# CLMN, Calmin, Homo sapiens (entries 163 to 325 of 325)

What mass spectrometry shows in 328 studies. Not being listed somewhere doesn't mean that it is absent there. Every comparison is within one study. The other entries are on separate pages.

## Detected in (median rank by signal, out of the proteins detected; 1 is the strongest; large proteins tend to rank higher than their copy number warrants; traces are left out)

• patient-derived tumoroids; #3900 of 6600 (1 study)
• CA1 region of hippocampus; #3500 of 5300 (1 study)
• lung adenocarcinoma cells; #4100 of 7100 (2 studies, 2900 to 5300)
• HEK293T cells; #4200 of 7300 (6 studies, 980 to 5500)
• N/TERT-1 keratinocytes; #4000 of 6900 (1 study)
• NIH:OVCAR-3 cells; #3400 of 4900 (1 study)
• MDA-MB-231-LM2 cells; #3700 of 5600 (1 study)
• HMC3 cells; #4500 of 8100 (2 studies, 4300 to 4600)
• pancreatic cancer cells; #4200 of 7000 (2 studies, 4000 to 4400)
• prostate cancer cells; #5000 of 9600 (1 study)
• HEK293 cells; #4600 of 8200 (4 studies, 1800 to 5600)
• HaCaT cells; #4800 of 9000 (2 studies, 4700 to 5000)
• U-87 MG cells; #4500 of 7900 (2 studies, 3900 to 5200)
• cancer cell lines; #4200 of 6600 (1 study)
• SH-SY5Y cells; #5000 of 9400 (4 studies, 4100 to 6400)
• Panc-1 cells; #4200 of 6600 (5 studies, 2300 to 4500)
• NCI-H2030 cells; #4100 of 6200 (1 study)
• A375R cells; #3900 of 5600 (1 study)
• skin tumor; #4200 of 6500 (1 study)
• melanoma; #4500 of 7400 (2 studies, 4000 to 5000)
• SK-MEL-147 cells; #4700 of 8000 (1 study)
• midbrain organoids; #4200 of 6300 (1 study)
• LNCaP cells; #4600 of 7400 (2 studies, 4000 to 5200)
• LM2 cells; #4600 of 7400 (1 study)
• A-498 cells; #4600 of 7400 (1 study)
• MIA PaCa-2 cells; #4700 of 7800 (2 studies, 3900 to 5500)
• GAMG cells; #4700 of 7400 (1 study)
• jejunal enteroids; #4500 of 6700 (1 study)
• pancreatic neuroendocrine neoplasm; #4600 of 7000 (1 study)
• KM12SM cells; #4500 of 6700 (1 study)
• glioblastoma cells; #5200 of 8700 (2 studies, 4900 to 5400)
• placenta barrier model; #4700 of 7200 (1 study)
• Ishikawa cells; #4600 of 6800 (1 study)
• NALM-6 cells; #5100 of 8100 (1 study)
• LPS141 cells; #5200 of 8200 (1 study)
• SEM cells; #5200 of 8100 (1 study)
• SW1463 cells; #5400 of 8600 (1 study)
• HFFF-TERT fibroblasts (Homo sapiens with Human betaherpesvirus 5); #5200 of 7800 (1 study)
• H441 cells; #5200 of 7700 (2 studies, 5100 to 5400)
• Huh7 cells; #5600 of 9000 (2 studies, 4700 to 6500)
• MD55A3 cells; #5200 of 7700 (1 study)
• OPM-2 cells; #5500 of 8100 (1 study)

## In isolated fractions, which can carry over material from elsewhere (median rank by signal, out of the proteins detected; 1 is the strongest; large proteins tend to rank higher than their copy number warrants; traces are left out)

• adipocytes, mitochondria; #220 of 2000 (1 study)
• HEK293T cells, REEP5-positive ER membrane vesicles; #660 of 3700 (1 study)
• A549 cells, early endosomes (Homo sapiens with Influenza A virus); #2000 of 7400 (1 study)

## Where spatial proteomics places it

• nuclear outer membrane-endoplasmic reticulum membrane network; HEK293 cells
• plasma membrane; HCC827 cells
• Golgi apparatus, including endosome and lysosome; U251 cells
• endoplasmic reticulum; HEK293 cells

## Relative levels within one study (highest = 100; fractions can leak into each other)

• biliary tract cancer cell lines 100, thyroid cancer cells 53, pancreas cancer cell lines 47, upper aerodigestive tract cancer cell lines 45, down to central nervous system cancer cell lines 12
• HCC1569 cells 100, HCC70 cells 85, SK-BR-3 cells 58, HCC1954 cells 49, down to BT-549 cells 29
• HCC1419 cells 100, HCC1143 cells 58, T47D cells 55, MCF7 cells 48, down to SUM149PT cells 21
• HCC2157 cells 100, SUM185PE cells 80, HCC1937 cells 73, MDA-MB-453 cells 68, down to BT-549 cells 39
• hepatocytes 100, Kupffer cells 3
• COG-LL-394h cells 100, COG-LL-402h cells 100, CCRF-SB cells 99, COG-LL-355h cells 89, down to DND-41 cells 19
• SU.86.86 cells 100, TT cells 81, KYSE-270 cells 36, COR-L24 cells 16
• adipocytes 100, white adipose tissue 77, stromal vascular fraction 18
• MCF7 cells 100, A431 cells 96, BLM cells 77, NCI-H2030 cells 73, down to Jurkat cells 27
• Panc 10.05 cells 100, HPAC cells 69, PANC-1 cells 59, SW1990 cells 48, down to MIA PaCa-2 cells 6
• fractions of HEK293T cells: REEP5-positive ER membrane vesicles 100, microsomes 12, whole 5
• fractions of HEK293T cells: SEC61b-positive ER membrane vesicles 100, microsomes 50, whole 20

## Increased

• 22Rv1 prostate cancer cells vs benign RWPE-1 cells, both in MEM, in human 22Rv1 prostate cancer cells vs human RWPE-1 benign prostate epithelial cells: 2.5-fold (n=3)
• differentiated cells vs stem cells, in differentiated epithelial cells of human colon organoids grown in vitro vs stem cells of human colon organoids grown in vitro: 2.3-fold (n=3)
• goblet cells vs stem cells, in goblet cells of human colon organoids grown in vitro vs stem cells of human colon organoids grown in vitro: 1.5-fold (n=3)
• rosiglitazone vs solvent control, in adipocytes differentiated in culture from stromal vascular fraction cells of human subcutaneous adipose tissue: 6.8-fold (n=7)
• 5 µM FRB44 vs untreated, in patient-derived GNS166 glioma stem cells cultured as adherent neural stem cell cultures: 1.8-fold (n=4)
• 5 µM FRB56 vs untreated, in patient-derived GNS166 glioma stem cells cultured as adherent neural stem cell cultures: 1.7-fold (n=4)
• hydrocortisone (2.75 µM, 48 h) vs vehicle, in human H1944 lung adenocarcinoma cells grown after hormone deprivation: 2.5-fold (n=3)
• PHD2 and GSTP1 double knockout vs control, in human HT29 colorectal cancer cells: 1.6-fold (n=3)
• day 1 vs day 0 of neuronal differentiation, in H9 human embryonic stem cells differentiating into induced neurons by NGN2 induction: 1.3-fold (n=2)
• day 2 vs day 0 of neuronal differentiation, in H9 human embryonic stem cells differentiating into induced neurons by NGN2 induction: 2.7-fold (n=2)
• day 4 vs day 0 of neuronal differentiation, in H9 human embryonic stem cells differentiating into induced neurons by NGN2 induction: 2.9-fold (n=2)
• day 6 vs day 0 of neuronal differentiation, in H9 human embryonic stem cells differentiating into induced neurons by NGN2 induction: 3.6-fold (n=2); this study has 3 more such comparisons
• day 17 of differentiation vs day 0, in human induced pluripotent stem cells differentiated into keratinocytes in culture: 3-fold (n=5)
• LPS (24 h) vs unstimulated, in human iPSC-derived macrophages (KOLF2 line) differentiated in culture: 2.1-fold (n=3)
• day 3 of neuronal differentiation vs undifferentiated iPSCs, in human KOLF2.1J iPSCs differentiated into neurons in culture: 5.3-fold (n=5)
• day 7 of neuronal differentiation vs undifferentiated iPSCs, in human KOLF2.1J iPSCs differentiated into neurons in culture: 3.1-fold (n=5)
• day 28 of neuronal differentiation vs undifferentiated iPSCs, in human KOLF2.1J iPSCs differentiated into neurons in culture: 1.5-fold (n=5)
• erdafitinib-resistant vs parental, in human JMSU1 bladder cancer cells: 2.1-fold (n=3)
• co-culture with MDA-MB-231 cells (24 h, Transwell) vs culture alone, in human MCF7 breast cancer cells: 1.4-fold (n=3)
• STARD7 shRNA knockdown vs control shRNA, in human MCF7 breast cancer cells: 2.7-fold (n=3)
• long-term estrogen-deprived (LTED) vs parental, both serum-starved and unstimulated, in human MCF7 breast cancer cells: 3.9-fold (n=3)
• tamoxifen-resistant (TAMR) vs parental, both serum-starved and unstimulated, in human MCF7 breast cancer cells: 2.7-fold (n=3)
• long-term estrogen-deprived (LTED) cells in their own estrogen-free medium vs parental cells in normal medium, in human MCF7 breast cancer cells: 6.7-fold (n=3)
• tamoxifen-resistant (TAMR) cells with 4-hydroxytamoxifen vs parental cells in normal medium, in human MCF7 breast cancer cells: 4.5-fold (n=3)
• long-term estrogen deprivation vs parental regular medium, in human MCF7 breast cancer cells: 2.7-fold (n=3)
• hydroxychloroquine vs water control, in human MIA PaCa-2 pancreatic cancer cells: quantified only in HCQ (n=3)
• EZH2 inhibitor vs DMSO, in human OCI-Ly18 diffuse large B cell lymphoma cells: 1.6-fold (n=4)
• DOT1L inhibitor plus EZH2 inhibitor vs DMSO, in human OCI-Ly18 diffuse large B cell lymphoma cells: 2-fold (n=4)
• radioresistant OE33R vs parental radiosensitive OE33P, in human OE33 oesophageal adenocarcinoma cells: 2.1-fold (n=4)
• doxycycline-induced CDS2 knockout vs DMSO vehicle, in human OMM2.5 uveal melanoma cells expressing Cas9 with a doxycycline-inducible CDS2 sgRNA: 1.4-fold (n=3)
• 500 nM brequinar (7 days) vs DMSO, in human PaTu-8902 pancreatic cancer cells: 2-fold (n=3)
• 5 uM brequinar (7 days) vs DMSO, in human PaTu-8902 pancreatic cancer cells: 1.7-fold (n=3)
• PC3 prostate cancer cells vs benign RWPE-1 cells, both in MEM, in human PC3 prostate cancer cells vs human RWPE-1 benign prostate epithelial cells: 2.3-fold (n=3)
• differentiated vs undifferentiated, wild type, in human SH-SY5Y neuroblastoma cells: 1.6-fold (n=3)
• retinoic acid in 10% FBS for 6 days vs undifferentiated, in human SH-SY5Y neuroblastoma cells: 4.4-fold (n=3)
• retinoic acid in 3% FBS for 6 days vs undifferentiated, in human SH-SY5Y neuroblastoma cells: 2.2-fold (n=3)
• CDS2 knockout vs control sgRNA, in human SK-MEL-2 melanoma cells: 1.6-fold (n=4)
• EZH2 inhibitor vs DMSO, in human SU-DHL-6 diffuse large B cell lymphoma cells: 4.8-fold (n=4)
• hypoxia vs normoxia, both at pH 7.4, in human SW1222 colorectal cancer cells: 1.6-fold (n=3)
• temozolomide for 3 days vs untreated, in human U251 glioblastoma cells under continuous temozolomide treatment: 2.3-fold (n=5)
• temozolomide for 6 days vs untreated, in human U251 glioblastoma cells under continuous temozolomide treatment: 2.5-fold (n=5)

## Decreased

• long-term zinc treatment vs untreated, in human 22Rv1 prostate cancer cells: 2.4-fold (n=3)
• riboflavin-deficient vs 1 µM riboflavin medium, 144 h, in human A375 melanoma cells: 1.8-fold (n=5)
• EBV infection (2 days) vs uninfected, in primary B cells isolated from human peripheral blood and cultured: 1.8-fold (n=3)
• colorectal cancer vs adenoma, in colorectal carcinoma tissue vs colorectal adenoma tissue: 1.7-fold (n=30)
• Torin vs DMSO, in cultured human cells (FamC set): 1.3-fold (n=4)
• gefitinib-resistant HCC827/GR vs parental HCC827, in human HCC827 lung adenocarcinoma cells: 4.1-fold (n=3)
• TGFB1 (10 ng/mL, 48 h) vs untreated, in human HCCLM3 hepatocellular carcinoma cells: 1.9-fold (n=3)
• MG132 vs DMSO in cysteine-free medium, in human HEK293T cells: 1.7-fold (n=4)
• passage 0 vs day 17 of differentiation, in human induced pluripotent stem cells differentiated into keratinocytes in culture: 2.7-fold (n=5)
• HSV-1 (MOI 1, 5 days) vs mock infection, in human iPSC-derived (KOLF2.1J) neurons differentiated for 21 days: 2.3-fold (n=3)
• day 11 of differentiation vs day 0 iPSCs, in human Ff-I01 iPSCs differentiated into hepatocyte-like cells in 2D culture: 1.8-fold (n=3)
• CTL019 CAR-T cells (3 days) vs no CAR-T cells, non-targeting control, in human JeKo-1 mantle cell lymphoma cells with CRISPR activation: 1.6-fold (n=3)
• hepatocellular carcinoma vs intrahepatic cholangiocarcinoma on normal liver, in fresh-frozen tumour tissue from patients with liver or bile duct cancers: 2.9-fold (n=6)
• lymphocyte-rich hepatocellular carcinoma vs adjacent normal tissue, in formalin-fixed paraffin-embedded liver tissue from patients with hepatocellular carcinoma: 1.6-fold (n=13)
• TGF-β1 (10 days) vs untreated, in human MCF10A cells: 2.5-fold (n=2)
• FGF4 (24 h) vs control, in human MCF-7 breast cancer cells: 1.7-fold (n=3)
• palbociclib (7 days) vs DMSO, in serum-containing medium, in human MDA-MB-231 breast cancer cells: 1.5-fold (n=2)
• palbociclib (7 days) vs DMSO, serum-free medium for the last 24 h, in human MDA-MB-231 breast cancer cells: 1.5-fold (n=3)
• RMC-7977 (168 h) vs DMSO, in human PANC-1 pancreatic cancer cells: 1.9-fold (n=3)
• day 3 vs day 0 of neuronal induction, 2D culture, in human ReNcell neural stem cells differentiated into neurons: 1.7-fold (n=2)
• day 8 vs day 0 of neuronal induction, 2D culture, in human ReNcell neural stem cells differentiated into neurons: 2-fold (n=2)
• day 18 vs day 0 of neuronal induction, 2D culture, in human ReNcell neural stem cells differentiated into neurons: 1.8-fold (n=2)
• 10 µM TBBPA vs DMSO (8 days), in in vitro differentiated human SGBS adipocytes: 3.4-fold (n=4)
• 10 µM TCBPA vs DMSO (8 days), in in vitro differentiated human SGBS adipocytes: 1.7-fold (n=4)
• differentiation for 10 days vs undifferentiated, wild type, in human SH-SY5Y neuroblastoma cells: 2.4-fold (n=3)
• 500 nM decitabine vs untreated, in human SKOV3-IP1 ovarian cancer cells: quantified only in control (n=3)
• TBXT-inhibiting DARPin D4 vs control DARPin E3_5, both with non-targeting sgRNA, in human UM-Chor1 chordoma cells expressing Cas9: 1.9-fold (n=3)
• TBXT-inhibiting DARPin D4 vs control DARPin E3_5, both with IGFBP3 knockout, in human UM-Chor1 chordoma cells expressing Cas9: 1.8-fold (n=3)

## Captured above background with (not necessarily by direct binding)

• BirA-alpha-catenin pull-down vs BirA empty vector, in streptavidin pull-downs from human HLF hepatocellular carcinoma cells expressing doxycycline-induced BirA-tagged proteins: 5.2-fold (n=3)
• APEX2-ULK1-K46I vs APEX2 alone, both tethered to mitochondria, in APEX2 proximity-labelling streptavidin pull-downs from human U2OS Flp-In T-REx cells expressing mitochondria-anchored FRB-FIS1: 3-fold (n=3)

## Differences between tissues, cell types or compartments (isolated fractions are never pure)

• primary adipocytes vs stromal vascular fraction, in Homo sapiens: 4.6-fold higher (n=7)
• FOXJ1-positive vs FOXJ1-negative epithelium, in laser-microdissected epithelial cells from human fallopian tube lesions and high-grade serous carcinoma: 1.8-fold higher (n=25)
• microsomes vs cell lysate, in human HEK293T cells expressing cleavable epitope-tagged REEP5: 2.3-fold higher (n=3)
• microsomes vs cell lysate, in human HEK293T cells expressing cleavable epitope-tagged SEC61b: 2.2-fold higher (n=3)
• liver sinusoidal endothelial cells vs hepatocytes, in Homo sapiens: quantified only in Hepatocytes (n=3)
• islets vs exocrine tissue, non-pregnant, in Homo sapiens: 2.2-fold lower (n=6)

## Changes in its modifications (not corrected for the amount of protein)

• S165 phosphorylation (Q96JQ2): 10% serum (10 min) vs untreated, in human BT-474 cells: 110-fold higher (n=4)
• S301 phosphorylation (Q96JQ2): cisplatin for 24 h vs untreated, V5-CT45 cells, in human OVCAR5 ovarian cancer cells: quantified only in CT45 untreated (n=4)
• S419 phosphorylation (Q96JQ2): 30 min anti-IgM stimulation vs unstimulated, both with DMSO solvent, in human BL-2 Burkitt lymphoma cells: 2.7-fold higher (n=2)
• S419 phosphorylation (Q96JQ2): 10% serum (10 min) vs untreated, in human HepG2 cells: 6.7-fold lower (n=4)
• S419 phosphorylation (Q96JQ2): cisplatin for 24 h vs untreated, V5-CT45 cells, in human OVCAR5 ovarian cancer cells: 2.6-fold lower (n=4)
• S449 phosphorylation (Q96JQ2): HBSS starvation (1 h) vs fed DMEM, in human A549 cells: 2.4-fold lower (n=6)
• S485 and/or S486 phosphorylation (Q96JQ2): vvDD-IL2 vaccinia virus infection vs mock, in human PANC-1 pancreatic carcinoma cells: 2-fold higher (n=4)
• S524 phosphorylation (Q96JQ2): vvDD-IL2 vaccinia virus infection vs mock, in human PANC-1 pancreatic carcinoma cells: 1.7-fold higher (n=4)
• S526 phosphorylation (Q96JQ2): vvDD-IL2 vaccinia virus infection vs mock, in human PANC-1 pancreatic carcinoma cells: 1.4-fold higher (n=4)
• S585 phosphorylation (Q96JQ2): 2 µM rosiglitazone vs solvent control, in differentiated human SGBS adipocytes at day 12: quantified only in rosiglitazone (n=4)
• S635 phosphorylation (Q96JQ2): long-term estrogen-deprived (LTED) vs parental, both serum-starved and unstimulated, in human MCF7 breast cancer cells: 6.1-fold higher (n=3)
• S635 phosphorylation (Q96JQ2): tamoxifen-resistant (TAMR) vs parental, both serum-starved and unstimulated, in human MCF7 breast cancer cells: 5.1-fold higher (n=3)
• S635 phosphorylation (Q96JQ2): cisplatin for 24 h vs untreated, V5 control cells, in human OVCAR5 ovarian cancer cells: 3.2-fold higher (n=4)
• S635 phosphorylation (Q96JQ2): cisplatin for 24 h vs untreated, V5-CT45 cells, in human OVCAR5 ovarian cancer cells: 4.9-fold higher (n=4)
• S635 phosphorylation (Q96JQ2): copanlisib plus subasumstat (24 h) vs vehicle control (24 h), in human pancreatic ductal adenocarcinoma cells: 1.6-fold higher (n=3)
• S635 phosphorylation (Q96JQ2): 2 µM rosiglitazone vs solvent control, in differentiated human SGBS adipocytes at day 12: 20-fold higher (n=4)
• S835 phosphorylation (Q96JQ2): 2 µM rosiglitazone vs solvent control, in differentiated human SGBS adipocytes at day 12: 5.1-fold higher (n=4)
• S838 and/or S841 phosphorylation (Q96JQ2): vvDD-IL2 vaccinia virus infection vs mock, in human PANC-1 pancreatic carcinoma cells: 2-fold higher (n=4)
• S920 phosphorylation (Q96JQ2): HBSS starvation (1 h) vs fed DMEM, in human A549 cells: 3-fold lower (n=6)
• S921 phosphorylation (Q96JQ2): 10% serum (10 min) vs untreated, in human HepG2 cells: 1.6-fold higher (n=4)
• S921 phosphorylation (Q96JQ2): 10% serum (10 min) vs untreated, in human MIA PaCa-2 cells: 2.7-fold higher (n=4)
• S921 phosphorylation (Q96JQ2): cisplatin for 24 h vs untreated, V5-CT45 cells, in human OVCAR5 ovarian cancer cells: 2.3-fold lower (n=4)
• S923 phosphorylation (Q96JQ2): 2 µM rosiglitazone vs solvent control, in differentiated human SGBS adipocytes at day 12: 7.4-fold higher (n=4)
• S923 phosphorylation (Q96JQ2): differentiated adipocytes (solvent) vs preadipocytes, in differentiated human SGBS adipocytes at day 12 vs human SGBS preadipocytes: quantified only in solvent (n=4)
• T808 phosphorylation (Q96JQ2): HBSS starvation (1 h) vs fed DMEM, in human A549 cells: 2.3-fold lower (n=6)